Title: TSPAN6 – Tetraspanin, Gallus gallus

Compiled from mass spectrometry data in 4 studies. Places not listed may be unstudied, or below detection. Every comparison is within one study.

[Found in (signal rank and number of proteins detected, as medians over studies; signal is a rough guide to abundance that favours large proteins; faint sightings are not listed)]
  chondrogenic micromass culture; no. 1900 of 5900 (1 study)
  embryonic fibroblasts; no. 1200 of 2300 (1 study)
  midbrain; no. 3700 of 5800 (1 study)

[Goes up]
  day 15 vs day 1 of chondrogenic culture [chondrogenic micromass cultures from chicken embryonic limb bud chondroprogenitor cells]: 3.1x (n=3)
  day 6 vs day 1 of chondrogenic culture [chondrogenic micromass cultures from chicken embryonic limb bud chondroprogenitor cells]: 4.6x (n=3)

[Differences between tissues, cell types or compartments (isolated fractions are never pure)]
  migrasomes (collagen) vs cell body [Gallus gallus embryo cells]: 3.4x higher (n=3)
  migrasomes (trypsin) vs cell body [Gallus gallus embryo cells]: 2.6x higher (n=2)